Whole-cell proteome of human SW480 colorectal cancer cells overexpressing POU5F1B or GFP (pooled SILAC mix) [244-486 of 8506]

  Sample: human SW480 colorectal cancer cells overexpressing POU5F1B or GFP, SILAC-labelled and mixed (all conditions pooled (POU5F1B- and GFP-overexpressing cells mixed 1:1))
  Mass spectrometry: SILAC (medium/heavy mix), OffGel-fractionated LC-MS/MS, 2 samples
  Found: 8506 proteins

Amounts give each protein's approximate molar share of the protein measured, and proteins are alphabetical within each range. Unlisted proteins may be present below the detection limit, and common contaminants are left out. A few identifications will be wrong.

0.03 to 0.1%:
  ACADVL (Very long-chain specific acyl-CoA dehydrogenase, mitochondrial)
  AHSA1 (Activator of 90 kDa heat shock protein ATPase homolog 1)
  AK2 (Adenylate kinase 2, mitochondrial)
  ALG13 (UDP-N-acetylglucosamine transferase subunit ALG13)
  ALYREF (THO complex subunit 4)
  ANP32B (Acidic leucine-rich nuclear phosphoprotein 32 family member B)
  ANXA1 (Annexin A1)
  ANXA3 (Annexin A3)
  ANXA5 (Annexin A5)
  ANXA6 (Annexin A6)
  APEX1 (DNA repair nuclease/redox regulator APEX1)
  ARF4 (ADP-ribosylation factor 4)
  ARPC1B (Actin-related protein 2/3 complex subunit 1B)
  ARPC2 (Actin-related protein 2/3 complex subunit 2)
  ARPC4 (Actin-related protein 2/3 complex subunit 4)
  ASNS (Asparagine synthetase [glutamine-hydrolyzing])
  ATIC (Bifunctional purine biosynthesis protein ATIC)
  ATOX1 (Copper transport protein ATOX1)
  ATP1A1 (Sodium/potassium-transporting ATPase subunit alpha-1)
  ATP5F1A (ATP synthase F(1) complex subunit alpha, mitochondrial)
  BANF1 (Barrier-to-autointegration factor)
  BCAP31 (B-cell receptor-associated protein 31)
  BSG (Basigin)
  BTF3L4 (Transcription factor BTF3 homolog 4)
  BUB3 (Mitotic checkpoint protein BUB3)
  C1QBP (Complement component 1 Q subcomponent-binding protein, mitochondrial)
  CALM3/CALM2/CALM1 (Calmodulin-3)
  CALR (Calreticulin)
  CANX (Calnexin)
  CAP1 (Adenylyl cyclase-associated protein 1)
  CAPNS1 (Calpain small subunit 1)
  CAPRIN1 (Caprin-1)
  CAPZA2 (F-actin-capping protein subunit alpha-2)
  CAPZB (F-actin-capping protein subunit beta)
  CBR1 (Carbonyl reductase [NADPH] 1)
  CBX3 (Chromobox protein homolog 3)
  CBX5 (Chromobox protein homolog 5)
  CCT4 (T-complex protein 1 subunit delta)
  CD63 (CD63 antigen)
  CDC42 (Cell division control protein 42 homolog)
  CHORDC1 (Cysteine and histidine-rich domain-containing protein 1)
  CLTA (Clathrin light chain A)
  CLTB (Clathrin light chain B)
  CORO1C (Coronin-1C)
  CPNE1 (Copine-1)
  CRABP2 (Cellular retinoic acid-binding protein 2)
  CSNK2A1/CSNK2A3 (Casein kinase II subunit alpha)
  CSTB (Cystatin-B)
  CTNNA1 (Catenin alpha-1)
  CTSB (Cathepsin B)
  CTSD (Cathepsin D)
  CTSZ (Cathepsin Z)
  DARS1 (Aspartate--tRNA ligase, cytoplasmic)
  DBI (Acyl-CoA-binding protein)
  DDOST (Dolichyl-diphosphooligosaccharide--protein glycosyltransferase 48 kDa subunit)
  DHX9 (ATP-dependent RNA helicase A)
  DNAJA1 (DnaJ homolog subfamily A member 1)
  DPYSL2 (Dihydropyrimidinase-related protein 2)
  DSTN (Destrin)
  EDF1 (Endothelial differentiation-related factor 1)
  EEF1D (Elongation factor 1-delta)
  EIF1 (Eukaryotic translation initiation factor 1)
  EIF1AX/EIF1AY (Eukaryotic translation initiation factor 1A, X-chromosomal)
  EIF2S1 (Eukaryotic translation initiation factor 2 subunit 1)
  EIF3I (Eukaryotic translation initiation factor 3 subunit I)
  EIF3J (Eukaryotic translation initiation factor 3 subunit J)
  EIF3M (Eukaryotic translation initiation factor 3 subunit M)
  EIF4A3 (Eukaryotic initiation factor 4A-III)
  EIF5 (Eukaryotic translation initiation factor 5)
  ELAVL1 (ELAV-like protein 1)
  ELOC (Elongin-C)
  ERP29 (Endoplasmic reticulum resident protein 29)
  ESD (S-formylglutathione hydrolase)
  EZR (Ezrin)
  FASN (Fatty acid synthase)
  FBL (rRNA 2'-O-methyltransferase fibrillarin)
  FKBP3 (Peptidyl-prolyl cis-trans isomerase FKBP3)
  FUBP1 (Far upstream element-binding protein 1)
  G3BP1 (Ras GTPase-activating protein-binding protein 1)
  G6PD (Glucose-6-phosphate 1-dehydrogenase)
  GANAB (Neutral alpha-glucosidase AB)
  GART (Trifunctional purine biosynthetic protein adenosine-3)
  GLO1 (Lactoylglutathione lyase)
  GMPS (GMP synthase [glutamine-hydrolyzing])
  GNAI2 (Guanine nucleotide-binding protein G(i) subunit alpha-2)
  GNB2 (Guanine nucleotide-binding protein G(I)/G(S)/G(T) subunit beta-2)
  GNPDA1 (Glucosamine-6-phosphate deaminase 1)
  GOT2 (Aspartate aminotransferase, mitochondrial)
  GSS (Glutathione synthetase)
  GSTO1 (Glutathione S-transferase omega-1)
  H1-0 (Histone H1.0)
  HADHA (Trifunctional enzyme subunit alpha, mitochondrial)
  HARS1 (Histidine--tRNA ligase, cytoplasmic)
  HNRNPA3 (Heterogeneous nuclear ribonucleoprotein A3)
  HNRNPAB (Heterogeneous nuclear ribonucleoprotein A/B)
  HNRNPF (Heterogeneous nuclear ribonucleoprotein F)
  HNRNPL (Heterogeneous nuclear ribonucleoprotein L)
  HNRNPR (Heterogeneous nuclear ribonucleoprotein R)
  HPRT1 (Hypoxanthine-guanine phosphoribosyltransferase)
  HYOU1 (Hypoxia up-regulated protein 1)
  ILF2 (Interleukin enhancer-binding factor 2)
  ILF3 (Interleukin enhancer-binding factor 3)
  IMPDH2 (Inosine-5'-monophosphate dehydrogenase 2)
  IPO5 (Importin-5)
  KARS1 (Lysine--tRNA ligase)
  KHDRBS1 (KH domain-containing, RNA-binding, signal transduction-associated protein 1)
  KPNA2 (Importin subunit alpha-1)
  LASP1 (LIM and SH3 domain protein 1)
  LMNB1 (Lamin-B1)
  LRPPRC (Leucine-rich PPR motif-containing protein, mitochondrial)
  LRRC59 (Leucine-rich repeat-containing protein 59)
  MACROH2A1 (Core histone macro-H2A.1)
  MAGOH/MAGOHB (Protein mago nashi homolog)
  MAT2A (S-adenosylmethionine synthase isoform type-2)
  MATR3 (Matrin-3)
  MCM4 (DNA replication licensing factor MCM4)
  MCM7 (DNA replication licensing factor MCM7)
  MCTS1 (Malignant T-cell-amplified sequence 1)
  MIF (Macrophage migration inhibitory factor)
  MYL6 (Myosin light polypeptide 6)
  MYL6B (Myosin light chain 6B)
  NAMPT (Nicotinamide phosphoribosyltransferase)
  NAP1L1 (Nucleosome assembly protein 1-like 1)
  NAP1L4 (Nucleosome assembly protein 1-like 4)
  NPEPPS (Puromycin-sensitive aminopeptidase)
  NQO1 (NAD(P)H dehydrogenase [quinone] 1)
  OLA1 (Obg-like ATPase 1)
  OTUB1 (Ubiquitin thioesterase OTUB1)
  PAFAH1B2 (Platelet-activating factor acetylhydrolase IB subunit alpha2)
  PAICS (Bifunctional phosphoribosylaminoimidazole carboxylase/phosphoribosylaminoimidazole succinocarboxamide synthetase)
  PAK2 (Serine/threonine-protein kinase PAK 2)
  PARK7 (Parkinson disease protein 7)
  PCBD1 (Pterin-4-alpha-carbinolamine dehydratase)
  PDCD5 (Programmed cell death protein 5)
  PDCD6IP (Programmed cell death 6-interacting protein)
  PDIA4 (Protein disulfide-isomerase A4)
  PDLIM1 (PDZ and LIM domain protein 1)
  PEA15 (Astrocytic phosphoprotein PEA-15)
  PFDN2 (Prefoldin subunit 2)
  PFDN5 (Prefoldin subunit 5)
  PLEC (Plectin)
  PPA1 (Inorganic pyrophosphatase)
  PPP1CA (Serine/threonine-protein phosphatase PP1-alpha catalytic subunit)
  PPP1R2 (Protein phosphatase inhibitor 2)
  PPP2R1A (Serine/threonine-protein phosphatase 2A 65 kDa regulatory subunit A alpha isoform)
  PRDX3 (Thioredoxin-dependent peroxide reductase, mitochondrial)
  PRDX4 (Peroxiredoxin-4)
  PRKCSH (Glucosidase 2 subunit beta)
  PRMT1 (Protein arginine N-methyltransferase 1)
  PRPF19 (Pre-mRNA-processing factor 19)
  PSMA1 (Proteasome subunit alpha type-1)
  PSMA4 (Proteasome subunit alpha type-4)
  PSMA6 (Proteasome subunit alpha type-6)
  PSMB1 (Proteasome subunit beta type-1)
  PSMB2 (Proteasome subunit beta type-2)
  PSMB5 (Proteasome subunit beta type-5)
  PSMB7 (Proteasome subunit beta type-7)
  PSMC1 (26S proteasome regulatory subunit 4)
  PSMC4 (26S proteasome regulatory subunit 6B)
  PSMC5 (26S proteasome regulatory subunit 8)
  PSMC6 (26S proteasome regulatory subunit 10B)
  PSMD11 (26S proteasome non-ATPase regulatory subunit 11)
  PSMD13 (26S proteasome non-ATPase regulatory subunit 13)
  PSMD2 (26S proteasome non-ATPase regulatory subunit 2)
  PSMD7 (26S proteasome non-ATPase regulatory subunit 7)
  PSME1 (Proteasome activator complex subunit 1)
  PSME3 (Proteasome activator complex subunit 3)
  RAB10 (Ras-related protein Rab-10)
  RAB11B (Ras-related protein Rab-11B)
  RAB6A (Ras-related protein Rab-6A)
  RAC1/RAC3 (Ras-related C3 botulinum toxin substrate 1)
  RAD23B (UV excision repair protein RAD23 homolog B)
  RALY (RNA-binding protein Raly)
  RANBP1 (Ran-specific GTPase-activating protein)
  RARS1 (Arginine--tRNA ligase, cytoplasmic)
  RBBP4 (Histone-binding protein RBBP4)
  RBM8A (RNA-binding protein 8A)
  RBMX (RNA-binding motif protein, X chromosome)
  RCN1 (Reticulocalbin-1)
  REEP5 (Receptor expression-enhancing protein 5)
  RNH1 (Ribonuclease inhibitor)
  RPL10 (Large ribosomal subunit protein uL16)
  RPL19 (Large ribosomal subunit protein eL19)
  RPL35 (Large ribosomal subunit protein uL29)
  RPL35A (Large ribosomal subunit protein eL33)
  RPL37A (Large ribosomal subunit protein eL43)
  RPN1 (Dolichyl-diphosphooligosaccharide--protein glycosyltransferase subunit 1)
  RPN2 (Dolichyl-diphosphooligosaccharide--protein glycosyltransferase subunit 2)
  RPS10-NUDT3 (Small ribosomal subunit protein eS10)
  RPS10/RPS10P5 (Small ribosomal subunit protein eS10)
  RPS14 (Small ribosomal subunit protein uS11)
  RPS15 (Small ribosomal subunit protein uS19)
  RPS16 (Small ribosomal subunit protein uS9)
  RPS17 (Small ribosomal subunit protein eS17)
  RPS23 (Small ribosomal subunit protein uS12)
  RPS26P11/RPS26 (Putative ribosomal protein eS26-like)
  RPS29 (Small ribosomal subunit protein uS14)
  RPS5 (Small ribosomal subunit protein uS7)
  RTCB (RNA-splicing ligase RtcB homolog)
  RTRAF (RNA transcription, translation and transport factor protein)
  RUVBL1 (RuvB-like 1)
  RUVBL2 (RuvB-like 2)
  S100A2 (Protein S100-A2)
  SAR1A (Small COPII coat GTPase SAR1A)
  SERBP1 (SERPINE1 mRNA-binding protein 1)
  SFPQ (Splicing factor, proline- and glutamine-rich)
  SLC1A5 (Neutral amino acid transporter B(0))
  SLC3A2 (Amino acid transporter heavy chain SLC3A2)
  SNRPA1 (U2 small nuclear ribonucleoprotein A')
  SNRPB/SNRPN (Small nuclear ribonucleoprotein-associated proteins B and B')
  SNU13 (NHP2-like protein 1)
  SRP14 (Signal recognition particle 14 kDa protein)
  SRP9 (Signal recognition particle 9 kDa protein)
  SRSF6 (Serine/arginine-rich splicing factor 6)
  SRSF7 (Serine/arginine-rich splicing factor 7)
  SSB (Lupus La protein)
  ST13/ST13P5 (Hsc70-interacting protein)
  STMN1 (Stathmin)
  STOML2 (Stomatin-like protein 2, mitochondrial)
  STRAP (Serine-threonine kinase receptor-associated protein)
  SUGT1 (Protein SGT1 homolog)
  SYNCRIP (Heterogeneous nuclear ribonucleoprotein Q)
  TAGLN2 (Transgelin-2)
  TOP1 (DNA topoisomerase 1)
  TPD52L2 (Tumor protein D54)
  TPT1 (Translationally-controlled tumor protein)
  TRA2B (Transformer-2 protein homolog beta)
  TSN (Translin)
  TUBB6 (Tubulin beta-6 chain)
  TUFM (Elongation factor Tu, mitochondrial)
  TXNDC17 (Thioredoxin domain-containing protein 17)
  U2AF2 (Splicing factor U2AF 65 kDa subunit)
  UBA1 (Ubiquitin-like modifier-activating enzyme 1)
  UBE2D3 (Ubiquitin-conjugating enzyme E2 D3)
  UBE2M (NEDD8-conjugating enzyme Ubc12)
  UCHL3 (Ubiquitin carboxyl-terminal hydrolase isozyme L3)
  VAPA (Vesicle-associated membrane protein-associated protein A)
  WDR1 (WD repeat-containing protein 1)
  XPO1 (Exportin-1)
  XRCC5 (X-ray repair cross-complementing protein 5)
  YBX1 (Y-box-binding protein 1)
  YBX3 (Y-box-binding protein 3)
  YWHAG (14-3-3 protein gamma)